**Neurospora crassa NCU02399 – Uncharacterized protein**

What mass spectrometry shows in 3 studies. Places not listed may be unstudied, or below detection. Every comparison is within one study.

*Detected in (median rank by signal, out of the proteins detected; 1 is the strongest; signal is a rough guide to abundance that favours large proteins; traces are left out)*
* mycelium | rank 860 of 3600 (1 study)
* conidia | rank 1100 of 3600 (1 study)
* cultured cells | rank 1300 of 3200 (2 studies, 1200 to 1400)